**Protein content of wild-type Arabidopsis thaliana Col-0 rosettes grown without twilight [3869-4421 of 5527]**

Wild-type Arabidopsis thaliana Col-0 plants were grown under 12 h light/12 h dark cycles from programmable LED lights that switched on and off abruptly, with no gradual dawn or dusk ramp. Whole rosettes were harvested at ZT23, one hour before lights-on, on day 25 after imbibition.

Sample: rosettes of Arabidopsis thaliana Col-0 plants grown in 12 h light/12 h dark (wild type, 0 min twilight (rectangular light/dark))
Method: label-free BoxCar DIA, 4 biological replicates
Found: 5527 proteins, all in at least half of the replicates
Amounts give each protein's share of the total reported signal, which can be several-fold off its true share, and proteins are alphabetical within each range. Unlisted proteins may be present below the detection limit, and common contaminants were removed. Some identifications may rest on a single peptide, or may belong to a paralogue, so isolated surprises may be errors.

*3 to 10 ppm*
4CLL5 – Peroxisomal OPC-8:0-CoA ligase 1
5FCL – 5-formyltetrahydrofolate cyclo-ligase, mitochondrial
AAO – L-ascorbate oxidase
AAO2 – Indole-3-acetaldehyde oxidase
ABCA1 – ABC transporter A family member 1
ACA10 – Calcium-transporting ATPase 10, plasma membrane-type
ACA2 – Calcium-transporting ATPase 2, plasma membrane-type
AERO2 – Endoplasmic reticulum oxidoreductin-2
AGAL2 – Alpha-galactosidase 2
AGD7 – ADP-ribosylation factor GTPase-activating protein AGD7
AGO4 – Protein argonaute 4
AIG2LD – AIG2-like protein D
AKR2B – Ankyrin repeat domain-containing protein 2B
AL2 – PHD finger protein ALFIN-LIKE 2
ALAAT2 – Alanine aminotransferase 2, mitochondrial
ALB4 – ALBINO3-like protein 1, chloroplastic
ALG12 – Dol-P-Man:Man(7)GlcNAc(2)-PP-Dol alpha-1,6-mannosyltransferase
ALMT4/ALMT5 – Aluminum-activated malate transporter 4
AN – C-terminal binding protein AN
ANN3 – Annexin D3
APK1 – Adenylyl-sulfate kinase 1, chloroplastic
APUM24 – Pumilio homolog 24
ARID3 – AT-rich interactive domain-containing protein 3
ARP2 – Large ribosomal subunit protein uL3y
ARPC2A – Actin-related protein 2/3 complex subunit 2A
ASIL1 – Trihelix transcription factor ASIL1
AT1G01170 – ozone-responsive stress-like protein (DUF1138)
At1g03350 – BSD domain-containing protein
At1g04430 – Probable methyltransferase PMT8
At1g05150 – Uncharacterized TPR repeat-containing protein At1g05150
At1g06900 – Nardilysin-like
AT1G07170.1 – PHF5-like protein
At1g07360 – Zinc finger CCCH domain-containing protein 4
At1g07700 – Thioredoxin-like 4, chloroplastic
At1g07990 – SIT4 phosphatase-associated family protein
At1g09870 – histidine acid phosphatase family protein
At1g14620 – decoy
AT1G15060 – alpha/beta hydrolase family protein
At1g15370 – SNARE-like superfamily protein
At1g16870 – mitochondrial 28S ribosomal protein S29-like protein
At1g20760 – Calcium-binding EF hand family protein
AT1G21630 – Calcium-binding EF hand family protein
At1g22280 – Probable protein phosphatase 2C 9
AT1G24340.1 – FAD/NAD(P)-binding oxidoreductase family protein
At1g24610 – Rubisco methyltransferase family protein
AT1G25570.1 – Di-glucose binding protein with Leucine-rich repeat domain-containing protein
At1g26170 – ARM repeat superfamily protein
At1g27000 – GRIP/coiled-coil protein%2C putative (DUF1664)
At1g27530 – Ubiquitin-fold modifier-conjugating enzyme 1
At1g27900 – Probable pre-mRNA-splicing factor ATP-dependent RNA helicase DEAH4
At1g28580 – GDSL esterase/lipase At1g28580
AT1G29030 – Apoptosis inhibitory protein 5 (API5)
At1g29530 – At1g29530
At1g30440 – BTB/POZ domain-containing protein At1g30440
AT1G30890 – Integral membrane HRF1 family protein
At1g30910 – Molybdenum cofactor sulfurase family protein
AT1G34220.2 – Regulator of Vps4 activity in the MVB pathway protein
AT1G48090 – calcium-dependent lipid-binding family protein
AT1G49510.1 – embryo defective 1273
At1g49975 – photosystem I reaction center subunit N
AT1G52370 – Ribosomal protein L22p/L17e family protein
AT1G53760 – K+-H+ exchange-like protein
AT1G56000 – FAD/NAD(P)-binding oxidoreductase family protein
At1g59960 – NAD(P)-linked oxidoreductase superfamily protein
AT1G61990.1 – Mitochondrial transcription termination factor family protein
At1g64330 – myosin heavy chain-like protein
AT1G64430 – Pentatricopeptide repeat (PPR) superfamily protein
At1g64650 – Major facilitator superfamily protein
At1g64950 – cytochrome P450%2C family 89%2C subfamily A%2C polypeptide 5
At1g65030 – Transducin/WD40 repeat-like superfamily protein
AT1G65270 – ER membrane protein complex subunit-like protein
At1g66250 – Glucan endo-1,3-beta-glucosidase 2
At1g66680 – S-adenosyl-L-methionine-dependent methyltransferases superfamily protein
AT1G66940 – kinase-like protein
AT1G67660 – Restriction endonuclease%2C type II-like superfamily protein
At1g67680 – SRP72 RNA-binding domain-containing protein
AT1G67950 – RNA-binding (RRM/RBD/RNP motifs) family protein
At1g68730 – Zim17-type zinc finger protein
AT1G69250 – Nuclear transport factor 2 (NTF2) family protein with RNA binding (RRM-RBD-RNP motifs) domain-containing protein
AT1G69510 – cAMP-regulated phosphoprotein 19-related protein
At1g71780 – WD repeat protein
At1g71840 – transducin family protein / WD-40 repeat family protein
At1g72230 – Cupredoxin superfamily protein
AT1G72880 – Survival protein SurE-like phosphatase/nucleotidase
AT1G73170 – P-loop containing nucleoside triphosphate hydrolases superfamily protein
AT1G75560 – zinc knuckle (CCHC-type) family protein
AT1G76020 – Thioredoxin superfamily protein
AT1G77420.1 – alpha/beta-Hydrolases superfamily protein
At1g79990 – Coatomer subunit beta'-1
At2g01630 – Glucan endo-1,3-beta-glucosidase 3
AT2G02570 – nucleic acid binding/RNA binding protein
At2g03270 – DNA-binding protein
At2g04410 – RPM1-interacting protein 4 (RIN4) family protein
At2g13440 – glucose-inhibited division family A protein
AT2G14835 – RING/U-box superfamily protein
At2g15860 – BAT2 domain protein
At2g16710 – Iron-sulfur assembly protein IscA-like 1, mitochondrial
At2g18690 – transmembrane protein
AT2G18770 – P-loop containing nucleoside triphosphate hydrolases superfamily protein
AT2G20940 – transmembrane protein%2C putative (DUF1279)
AT2G22795 – Uncharacterized protein
AT2G23940 – transmembrane protein (DUF788)
At2g25280 – AmmeMemoRadiSam system protein B
AT2G25355 – PNAS-3-like protein
AT2G25730 – zinc finger FYVE domain protein
AT2G26780 – ARM repeat superfamily protein
At2g28430 – zinc finger%2C C3HC4 type family protein
At2g30880 – Pleckstrin homology (PH) domain-containing protein
At2g32500 – Stress responsive alpha-beta barrel domain protein
At2g33180 – (thale cress) hypothetical protein
At2g34810 – Berberine bridge enzyme-like 16
AT2G35830 – ureidoglycolate hydrolase
AT2G36290 – alpha/beta-Hydrolases superfamily protein
At2g37400 – Tetratricopeptide repeat (TPR)-like superfamily protein
At2g38000 – chaperone protein dnaJ-like protein
At2g38770 – P-loop containing nucleoside triphosphate hydrolases superfamily protein
At2g42710 – Ribosomal protein L1p/L10e family
At2g43590 – Endochitinase At2g43590
At2g44790 – Uclacyanin-2
At2g45640 – Histone deacetylase complex subunit SAP18
At2g47060 – Probable receptor-like protein kinase At2g47060
At2g47250 – Probable pre-mRNA-splicing factor ATP-dependent RNA helicase DEAH3
AT2G47370 – Calcium-dependent phosphotriesterase superfamily protein
AT3G01790 – Ribosomal protein L13 family protein
At3g01800 – Ribosome recycling factor
AT3G01980 – NAD(P)-binding Rossmann-fold superfamily protein
At3g02420 – dihydroflavonol 4-reductase/flavanone protein
AT3G02740 – Eukaryotic aspartyl protease family protein
AT3G02900 – Low-density receptor-like protein
At3g04500 – RNA-binding (RRM/RBD/RNP motifs) family protein
At3g06530 – Uncharacterized protein At3g06530
AT3G06670.1 – binding protein
At3g07660 – flocculation protein (DUF1296)
At3g09890 – Ankyrin repeat family protein
AT3G09980.1 – ankyrin repeat 30A-like protein (DUF662)
At3g10130 – Heme-binding-like protein At3g10130, chloroplastic
At3g12650 – transmembrane protein
AT3G13060 – evolutionarily conserved C-terminal region 5
AT3G13180.1 – NOL1/NOP2/sun family protein / antitermination NusB domain-containing protein
AT3G13210 – crooked neck protein%2C putative / cell cycle protein
AT3G15410 – Leucine-rich repeat (LRR) family protein
AT3G15450 – aluminum induced protein with YGL and LRDR motifs
AT3G16220 – Putative eukaryotic LigT
AT3G16230 – Putative eukaryotic LigT
AT3G18240 – Ribosomal protein S24/S35
At3g21300 – RNA methyltransferase family protein
At3g23310 – AGC (cAMP-dependent%2C cGMP-dependent and protein kinase C) kinase family protein
AT3G24160.1 – putative type 1 membrane protein
At3g25940 – TFIIB zinc-binding protein
AT3G28290.1 – transmembrane protein%2C putative (DUF677)
AT3G29240 – PPR containing protein (DUF179)
AT3G29400.1 – exocyst subunit exo70 family protein E1
AT3G50590.1 – Transducin/WD40 repeat-like superfamily protein
AT3G50790 – esterase/lipase/thioesterase family protein
At3g51250 – Senescence/dehydration-associated protein At3g51250
At3g51980 – ARM repeat superfamily protein
AT3G55190.1 – alpha/beta-Hydrolases superfamily protein
AT3G56010.1 – transmembrane protein
At3g58520 – Ubiquitin carboxyl-terminal hydrolase family protein
At3g58530 – F-box protein At3g58530
At3g59840 – allyl alcohol dehydrogenase-like protein
AT3G61480 – Quinoprotein amine dehydrogenase%2C beta chain-like%3B RIC1-like guanyl-nucleotide exchange factor
At3g62560 – Ras-related small GTP-binding family protein
At4g01210 – glycosyl transferase family 1 protein
At4g08350 – Putative transcription elongation factor SPT5 homolog 1
At4g09750 – NAD(P)-binding Rossmann-fold superfamily protein
AT4G10730 – Protein kinase superfamily protein
At4g11790 – Pleckstrin homology (PH) domain superfamily protein
At4g11860 – FAM63A-like protein (DUF544)
At4g12340 – copper ion binding protein
AT4G12600 – Ribosomal protein L7Ae/L30e/S12e/Gadd45 family protein
At4g13180 – NAD(P)-binding Rossmann-fold superfamily protein
At4g13615 – At4g13612
AT4G18230 – UDP-N-acetylglucosamine transferase subunit ALG14-like protein
At4g18465 – Probable pre-mRNA-splicing factor ATP-dependent RNA helicase DEAH9
At4g18930 – Cyclic phosphodiesterase
AT4G21620 – glycine-rich protein
AT4G21660 – proline-rich spliceosome-associated (PSP) family protein
AT4G22285 – Ubiquitin C-terminal hydrolases superfamily protein
AT4G22720.1 – Actin-like ATPase superfamily protein
AT4G23440 – Disease resistance protein (TIR-NBS class)
AT4G23820.1 – Pectin lyase-like superfamily protein
AT4G24350 – Phosphorylase superfamily protein
At4g24730 – Manganese-dependent ADP-ribose/CDP-alcohol diphosphatase
AT4G24920 – secE/sec61-gamma protein transport protein
At4g26370 – antitermination NusB domain-containing protein
At4g29400 – oxidoreductase/transition metal ion-binding protein (DUF3531)
At4g32285 – Probable clathrin assembly protein At4g32285
At4g32610 – copper ion binding protein
AT4G32930 – Uncharacterized protein
AT4G33625 – vacuole protein
At4g34290 – SWIB/MDM2 domain superfamily protein
At4g34480 – Glucan endo-1,3-beta-glucosidase 7
At4g36440 – G-protein coupled receptor
AT4G37190 – plasma membrane%2C autoregulation-binding site%2C misato segment II%2C myosin-like%2C tubulin/FtsZ protein
At4g37330 – cytochrome P450%2C family 81%2C subfamily D%2C polypeptide 4
At4g37920 – Uncharacterized protein At4g37920
AT4G38550 – phospholipase-like protein (PEARLI 4) family protein
AT4G39420 – spatacsin carboxy-terminus protein
AT5G01400.1 – HEAT repeat-containing protein
At5g02590 – Tetratricopeptide repeat (TPR)-like superfamily protein
At5g02830 – Pentatricopeptide repeat-containing protein At5g02830, chloroplastic
At5g02890 – HXXXD-type acyl-transferase family protein
At5g04070 – NAD(P)-binding Rossmann-fold superfamily protein
AT5G04420 – Galactose oxidase/kelch repeat superfamily protein
AT5G05480.1 – Peptide-N4-(N-acetyl-beta-glucosaminyl)asparagine amidase A protein
At5g05960 – Bifunctional inhibitor/lipid-transfer protein/seed storage 2S albumin superfamily protein
At5g05990 – Mitochondrial glycoprotein family protein
AT5G06120 – ARM repeat superfamily protein
At5g08160 – serine/threonine protein kinase 3
AT5G09620 – Octicosapeptide/Phox/Bem1p family protein
At5g10460 – Haloacid dehalogenase-like hydrolase (HAD) superfamily protein
AT5G10630 – Translation elongation factor EF1A/initiation factor IF2gamma family protein
At5g11240 – transducin family protein / WD-40 repeat family protein
At5g12410 – THUMP domain-containing protein
AT5G13360 – Auxin-responsive GH3 family protein
At5g13560 – structural maintenance of chromosomes protein
At5g14170 – SWI/SNF complex component SNF12 homolog
At5g14460 – Pseudouridine synthase family protein
AT5G16120 – alpha/beta-Hydrolases superfamily protein
At5g17000 – Zinc-binding dehydrogenase family protein
AT5G18420 – CCR4-NOT transcription complex subunit
At5g19680 – Protein phosphatase 1 regulatory inhibitor subunit PPP1R7 homolog
AT5G20660 – Zn-dependent exopeptidases superfamily protein
AT5G21105 – Plant L-ascorbate oxidase
At5g22100 – Probable RNA 3'-terminal phosphate cyclase-like protein
AT5G24260 – prolyl oligopeptidase family protein
At5g24840 – tRNA (guanine-N(7)-)-methyltransferase
AT5G26280 – TRAF-like family protein
AT5G30490 – craniofacial development-like protein
At5g32450 – RNA binding (RRM/RBD/RNP motifs) family protein
AT5G38060 – carboxypeptidase
At5g38980 – transmembrane protein
At5g44410 – Berberine bridge enzyme-like 27
At5g44720 – Molybdenum cofactor sulfurase family protein
At5g45510 – Probable disease resistance protein At5g45510
At5g45670 – GDSL esterase/lipase At5g45670
AT5G47860.1 – Gut esterase (DUF1350)
At5g47890 – NADH dehydrogenase [ubiquinone] 1 alpha subcomplex subunit 2
At5g50100 – Uncharacterized protein At5g50100, chloroplastic
AT5G50530.1 – CBS / octicosapeptide/Phox/Bemp1 (PB1) domains-containing protein
AT5G52210.1 – GTP-binding protein 1
At5g53310 – myosin heavy chain-like protein
AT5G55670 – RNA-binding (RRM/RBD/RNP motifs) family protein
AT5G57170 – Tautomerase/MIF superfamily protein
At5g58800 – Probable NAD(P)H dehydrogenase (quinone) FQR1-like 3
At5g58950 – Protein kinase superfamily protein
At5g61990 – Pentatricopeptide repeat-containing protein At5g61990, mitochondrial
AT5G62840 – Phosphoglycerate mutase family protein
At5g63100 – S-adenosyl-L-methionine-dependent methyltransferases superfamily protein
At5g63180 – Probable pectate lyase 22
At5g64160 – plant/protein
At5g64400 – CHCH domain protein
AT5G65120 – DNA-directed RNA polymerase subunit beta
At5g65250 – transmembrane protein
AT5G65760.1 – Serine carboxypeptidase S28 family protein
At5g65950 – trafficking protein particle complex subunit-like protein
AT5G66200.1 – armadillo repeat only 2
ATJ2 – Chaperone protein dnaJ 2
ATM – Serine/threonine-protein kinase ATM
AXR1 – NEDD8-activating enzyme E1 regulatory subunit AXR1
B'THETA/B'ETA – Serine/threonine protein phosphatase 2A 57 kDa regulatory subunit B' theta isoform
BAM1 – Beta-amylase 1, chloroplastic
BCE2 – Lipoamide acyltransferase component of branched-chain alpha-keto acid dehydrogenase complex, mitochondrial
BGAL10 – Beta-galactosidase 10
BGAL9 – Beta-galactosidase 9
BHP – Serine/threonine-protein kinase 12
BOLA4 – Protein BOLA4, chloroplastic/mitochondrial
C50 – Chaperone protein dnaJ 50
CALS5 – Callose synthase 5
CAP-D3 – Condensin-2 complex subunit CAP-D3
CATHB3 – Cathepsin B-like protease 3
CBL9 – Calcineurin B-like protein 9
CBSDUF6 – DUF21 domain-containing protein At4g33700
CDA1 – Cytidine deaminase 1
CEP3 – KDEL-tailed cysteine endopeptidase CEP3
CESA3 – Cellulose synthase A catalytic subunit 3 [UDP-forming]
CGR3 – Probable pectin methylesterase CGR3
CHR4 – Protein CHROMATIN REMODELING 4
CKL2 – Casein kinase 1-like protein 2
CLC-A – Chloride channel protein CLC-a
COG0212 – 5-formyltetrahydrofolate cyclo-ligase-like protein COG0212
COG1 – Conserved oligomeric Golgi complex subunit 1
COG7 – Conserved oligomeric Golgi complex subunit 7
COG8 – Conserved oligomeric Golgi complex subunit 8
COR15B – Protein COLD-REGULATED 15B, chloroplastic
COR413IM1 – Cold-regulated 413 inner membrane protein 1, chloroplastic
CP2 – 2-oxoglutarate and iron-dependent oxygenase domain-containing protein CP2
CPA – N-carbamoylputrescine amidase
CPK8 – Calcium-dependent protein kinase 8
CPRD49 – GDSL esterase/lipase CPRD49
CPSF160 – Cleavage and polyadenylation specificity factor subunit 1
CRK1 – CDPK-related kinase 1
CRP1 – Pentatricopeptide repeat-containing protein At5g42310, chloroplastic
CuAOzeta – Amine oxidase [copper-containing] zeta, peroxisomal
CUL3A – Cullin-3A
CURT1D – Protein CURVATURE THYLAKOID 1D, chloroplastic
CXXS1 – Thioredoxin-like protein CXXS1
CYB561A – Transmembrane ascorbate ferrireductase 1
CYCLASE2 – Cyclase-like protein 2
CYP71 – Peptidyl-prolyl cis-trans isomerase CYP71
CYP71B11 – Cytochrome P450 71B11
CYP71B6 – Cytochrome P450 71B6
CYS3 – Cysteine proteinase inhibitor 3
CYSD2 – Bifunctional L-3-cyanoalanine synthase/cysteine synthase D2
CYTB5-B – Cytochrome b5 isoform B
D2HGDH – D-2-hydroxyglutarate dehydrogenase, mitochondrial
DHAPRD – Glycerol-3-phosphate dehydrogenase [NAD(+)] 1, chloroplastic
DHDPS1 – 4-hydroxy-tetrahydrodipicolinate synthase 1, chloroplastic
DHNAT1 – 1,4-dihydroxy-2-naphthoyl-CoA thioesterase 1
DWF5 – 7-dehydrocholesterol reductase
DYW7 – Pentatricopeptide repeat-containing protein At1g19720
EFTS – Elongation factor Ts, mitochondrial
EHD1 – EH domain-containing protein 1
ELI5 – Phenylacetaldehyde synthase
ENO3 – Cytosolic enolase 3
EXA1 – Protein ESSENTIAL FOR POTEXVIRUS ACCUMULATION 1
EXPA5 – Expansin-A5
EXPB3 – Expansin-B3
FLA4 – Fasciclin-like arabinogalactan protein 4
FMOGS-OX5 – Flavin-containing monooxygenase FMO GS-OX5
FOLB2 – Dihydroneopterin aldolase 2
FPGS2 – Folylpolyglutamate synthase
FPGS3 – Folylpolyglutamate synthase
FPP4 – Filament-like plant protein 4
GCS1 – Mannosyl-oligosaccharide glucosidase GCS1
GDPD5 – Glycerophosphodiester phosphodiesterase GDPD5
GEM – GLABRA2 expression modulator
GFA2 – Chaperone protein dnaJ GFA2, mitochondrial
GLC – Acyltransferase GLAUCE
GLN1-3 – Glutamine synthetase cytosolic isozyme 1-3
GLO4/GLO3 – Peroxisomal (S)-2-hydroxyacid oxidase GLO4
GLX2-1 – Hydroxyacylglutathione hydrolase 1, mitochondrial
GNAT7 – GCN5-related N-acetyltransferase 7, chloroplastic
GPAT9 – Glycerol-3-phosphate acyltransferase 9
GPP1 – (DL)-glycerol-3-phosphatase 1, mitochondrial
GRV2 – DnaJ homolog subfamily C GRV2
GSTF7 – Glutathione S-transferase F7
GSTU16 – Glutathione S-transferase U16
GTL1 – Trihelix transcription factor GTL1
HAG2 – Histone acetyltransferase type B catalytic subunit
HCF107 – Protein high chlorophyll fluorescent 107
HDA15 – Histone deacetylase 15
HDA19 – Histone deacetylase 19
HERK1 – Receptor-like protein kinase HERK 1
HIPL2 – HIPL2 protein
HIPP39 – Heavy metal-associated isoprenylated plant protein 39
HISN7 – Bifunctional phosphatase IMPL2, chloroplastic
HMA1 – Probable cadmium/zinc-transporting ATPase HMA1, chloroplastic
HMGA – HMG-Y-related protein A
HMGB4 – High mobility group B protein 4
HMGCL – Hydroxymethylglutaryl-CoA lyase, mitochondrial
HMT-2 – Homocysteine S-methyltransferase 2
HO2 – Probable inactive heme oxygenase 2, chloroplastic
HSP70-15 – Heat shock 70 kDa protein 15
I-2 – Protein phosphatase inhibitor 2
IBR3 – Probable acyl-CoA dehydrogenase IBR3
ICR2 – Interactor of constitutive active ROPs 2, chloroplastic
IGMT5 – Indole glucosinolate O-methyltransferase 5
INVA – Alkaline/neutral invertase A, mitochondrial
IP5P3 – Type IV inositol polyphosphate 5-phosphatase 3
IPK2a – Inositol polyphosphate multikinase alpha
IPT9 – tRNA dimethylallyltransferase 9
IPUT1 – Inositol phosphorylceramide glucuronosyltransferase 1
IQD14 – Protein IQ-DOMAIN 14
IQD28 – Protein IQ-DOMAIN 28
IQD32 – Protein IQ-DOMAIN 32
IREH1 – Probable serine/threonine protein kinase IREH1
IVD – Isovaleryl-CoA dehydrogenase, mitochondrial
KAPP – Protein phosphatase 2C 70
KCS12 – 3-ketoacyl-CoA synthase 12
KEU – SNARE-interacting protein KEULE
KIN13B – Kinesin-like protein KIN-13B
KPHMT1 – 3-methyl-2-oxobutanoate hydroxymethyltransferase 1, mitochondrial
LARP1C – La-related protein 1C
LON2 – Lon protease homolog 2, peroxisomal
LPP3 – Putative lipid phosphate phosphatase 3, chloroplastic
LPR2 – Multicopper oxidase LPR2
LTPG1 – Non-specific lipid transfer protein GPI-anchored 1
MCCA – Methylcrotonoyl-CoA carboxylase subunit alpha, mitochondrial
MCD1 – Protein MULTIPLE CHLOROPLAST DIVISION SITE 1
MEFG1 – Elongation factor G-1, mitochondrial
MENG – 2-phytyl-1,4-beta-naphthoquinone methyltransferase, chloroplastic
MES18 – Methylesterase 18
MINE1 – Cell division topological specificity factor homolog, chloroplastic
MLO2 – MLO-like protein 2
MOCS3 – Adenylyltransferase and sulfurtransferase MOCS3
MPC3/MPC2 – Mitochondrial pyruvate carrier 3
MSI2 – WD-40 repeat-containing protein MSI2
MSL2 – Mechanosensitive ion channel protein 2, chloroplastic
MSRB3 – Peptide methionine sulfoxide reductase B3
MSSP2 – Monosaccharide-sensing protein 2
MTERF5 – Transcription termination factor MTERF5, chloroplastic
NAA25 – N-terminal acetyltransferase B complex auxiliary subunit NAA25
NANA – Aspartic proteinase NANA, chloroplast
NAR1 – Protein NAR1
NBP35 – Cytosolic Fe-S cluster assembly factor NBP35
NDA1 – Internal alternative NAD(P)H-ubiquinone oxidoreductase A1, mitochondrial
NIFU1 – NifU-like protein 1, chloroplastic
NIFU2 – NifU-like protein 2, chloroplastic
NIFU3 – NifU-like protein 3, chloroplastic
NIFU4 – NifU-like protein 4, mitochondrial
NOL – Chlorophyll(ide) b reductase NOL, chloroplastic
NPF2.10 – Protein NRT1/ PTR FAMILY 2.10
NPGR1 – Protein NPGR1
NRPB10 – DNA-directed RNA polymerases II, IV and V subunit 10
NRPB3 – DNA-directed RNA polymerases II, IV and V subunit 3
NUA – Nuclear-pore anchor
NUDT15 – Nudix hydrolase 15, mitochondrial
NUP205 – Nuclear pore complex protein NUP205
OPT3 – Oligopeptide transporter 3
OPT6 – Oligopeptide transporter 6
OSCA1.3/OSCA1.8 – Hyperosmolality-gated Ca2+ permeable channel 1.3
P4H2 – Prolyl 4-hydroxylase 2
PA200 – Proteasome activator subunit 4
PAO5 – Probable polyamine oxidase 5
PAP17 – Purple acid phosphatase 17
PBE2 – Proteasome subunit beta type-5-B
PCC1/CYSTM8 – Cysteine-rich and transmembrane domain-containing protein PCC1
PCNA2 – Proliferating cell nuclear antigen 2
PDF2.2 – Defensin-like protein 2
PDIL2-2 – Protein disulfide-isomerase like 2-2
PDV2 – Plastid division protein PDV2
PDX12 – Pyridoxal 5'-phosphate synthase-like subunit PDX1.2
PECT1 – Ethanolamine-phosphate cytidylyltransferase
PER21 – Peroxidase 21
PER22 – Peroxidase 22
PER70 – Peroxidase 70
PERK1 – Proline-rich receptor-like protein kinase PERK1
PEX19-2 – Peroxisome biogenesis protein 19-2
PEX4 – Protein PEROXIN-4
PEX7 – Peroxisome biogenesis protein 7
PFD2 – Prefoldin subunit 2
PFD4 – Prefoldin subunit 4
PGL5 – Probable 6-phosphogluconolactonase 5
PGPS1 – CDP-diacylglycerol--glycerol-3-phosphate 3-phosphatidyltransferase 1, chloroplastic/mitochondrial
PGRL1B – PGR5-like protein 1B, chloroplastic
PHYE – Phytochrome E
PIN7 – Auxin efflux carrier component 7
PLMT – Phosphatidyl-N-methylethanolamine N-methyltransferase
PMK – Phosphomevalonate kinase, peroxisomal
PNSB3 – Photosynthetic NDH subunit of subcomplex B 3, chloroplastic
PNSB5 – Photosynthetic NDH subunit of subcomplex B 5, chloroplastic
PPC6-1 – Probable protein phosphatase 2C 33
PPX1 – Serine/threonine-protein phosphatase PP-X isozyme 1
PRMT10 – Protein arginine N-methyltransferase PRMT10
PRMT11 – Protein arginine N-methyltransferase 1.1
PRORP1 – Proteinaceous RNase P 1, chloroplastic/mitochondrial
PRT6 – E3 ubiquitin-protein ligase PRT6
PSL5 – Probable glucan 1,3-alpha-glucosidase
PTI11 – PTI1-like tyrosine-protein kinase 1
PTI13 – PTI1-like tyrosine-protein kinase 3
PUB13 – U-box domain-containing protein 13
PUB39/PUB41 – U-box domain-containing protein 39
PUR3 – Phosphoribosylglycinamide formyltransferase, chloroplastic
PUX1 – Plant UBX domain-containing protein 1
PVA22 – Vesicle-associated protein 2-2
PVA41 – Vesicle-associated protein 4-1
PVA42 – Vesicle-associated protein 4-2
PYD3 – Beta-ureidopropionase
QQT2 – GPN-loop GTPase QQT2
RABA1D – Ras-related protein RABA1d
RABA1E – Ras-related protein RABA1e
RABA5B – Ras-related protein RABA5b
RABF1 – Ras-related protein RABF1
RABG3D – Ras-related protein RABG3d
RANBP1C – Ran-binding protein 1 homolog c
RBR1 – Retinoblastoma-related protein 1
RECA – DNA repair protein recA homolog 1, chloroplastic
RER2 – Protein RETICULATA-RELATED 2, chloroplastic
RH12 – DEAD-box ATP-dependent RNA helicase 12
RH20 – DEAD-box ATP-dependent RNA helicase 20
RH21 – DEAD-box ATP-dependent RNA helicase 21
RH24 – DEAD-box ATP-dependent RNA helicase 24
RH52 – DEAD-box ATP-dependent RNA helicase 52
RIN4 – RPM1-interacting protein 4
RLM3 – Disease resistance protein RLM3
RLP29 – Receptor like protein 29
RNR1 – Ribonuclease II, chloroplastic/mitochondrial
RNS2 – Ribonuclease 2
ROD1/At3g15830 – Phosphatidylcholine:diacylglycerol cholinephosphotransferase 1
RPA2A – Replication protein A 32 kDa subunit A
RPI2 – Probable ribose-5-phosphate isomerase 2
RPL27A – Large ribosomal subunit protein eL27z
rpl33 – Large ribosomal subunit protein bL33c
RPL34B – Large ribosomal subunit protein eL34y
RPS16-2 – Small ribosomal subunit protein bS16m/bS16c
RRA3 – Arabinosyltransferase RRA3
SAC9 – Probable phosphoinositide phosphatase SAC9
SAT3 – Serine acetyltransferase 3, mitochondrial
SE – Serrate RNA effector molecule
SEC23B – Protein transport protein SEC23 B
SEC3A – Exocyst complex component SEC3A
SEC8 – Exocyst complex component SEC8
SECE1 – Preprotein translocase subunit SECE1
SF1 – Splicing factor-like protein 1
SH3P1 – SH3 domain-containing protein 1
SIA1 – Sialyltransferase-like protein 1
SIRB – Sirohydrochlorin ferrochelatase, chloroplastic
SKIP – SNW/SKI-interacting protein
SLY1 – SEC1 family transport protein SLY1
SOT18 – Cytosolic sulfotransferase 18
SPMS – Spermine synthase
SPS3 – Solanesyl diphosphate synthase 3, chloroplastic/mitochondrial
SR34A – Serine/arginine-rich splicing factor SR34A
SRF1 – Protein STRUBBELIG-RECEPTOR FAMILY 1
SRK2B – Serine/threonine-protein kinase SRK2B
SRP9 – Signal recognition particle 9 kDa protein
SS2 – Starch synthase 2, chloroplastic/amyloplastic
SSRP1 – FACT complex subunit SSRP1
STY8 – Serine/threonine-protein kinase STY8
SWA1 – Protein SLOW WALKER 1
SYP32 – Syntaxin-32
SYP43 – Syntaxin-43
SYP52 – Syntaxin-52
SYP61 – Syntaxin-61
TATB – Sec-independent protein translocase protein TATB, chloroplastic
TFCE – Tubulin-folding cofactor E
TGD3 – Protein TRIGALACTOSYLDIACYLGLYCEROL 3, chloroplastic
TIM44-2 – Mitochondrial import inner membrane translocase subunit TIM44-2
TMN6 – Transmembrane 9 superfamily member 6
TON1A – Protein TONNEAU 1a
TPR4 – Topless-related protein 4
UBA2A – UBP1-associated protein 2A
UBC27 – Ubiquitin-conjugating enzyme E2 27
UBC5/UBC4 – Ubiquitin-conjugating enzyme E2 5
UEV1A – Ubiquitin-conjugating enzyme E2 variant 1A
UGLYAH – (S)-ureidoglycine aminohydrolase
UPF1 – Regulator of nonsense transcripts 1 homolog
UPF2 – Regulator of nonsense transcripts UPF2
UPM1 – S-adenosyl-L-methionine-dependent uroporphyrinogen III methyltransferase, chloroplastic
URH2 – Probable uridine nucleosidase 2
VCL1 – Protein VACUOLELESS1
VIII-1 – Myosin-1
VIP6 – Protein CTR9 homolog
VOZ2 – Transcription factor VOZ2
VPS11 – Vacuolar protein-sorting-associated protein 11 homolog
VPS20.1 – Vacuolar protein sorting-associated protein 20 homolog 1
VPS26A – Vacuolar protein sorting-associated protein 26A
VPS45 – Vacuolar protein sorting-associated protein 45 homolog
VPS54 – Vacuolar protein sorting-associated protein 54, chloroplastic
VSR1 – Vacuolar-sorting receptor 1
VTE6 – Protein VTE6, chloroplastic
WDL4 – Protein WVD2-like 4
WDR12 – Ribosome biogenesis protein WDR12 homolog
WIN2 – Probable protein phosphatase 2C 59
WLIM1 – LIM domain-containing protein WLIM1
XDH1 – Xanthine dehydrogenase 1
XI-1 – Myosin-5
XI-J – Myosin-16
XTH9 – Xyloglucan endotransglucosylase/hydrolase protein 9
YAK1 – Dual specificity protein kinase YAK1 homolog
ZHD1 – Zinc-finger homeodomain protein 1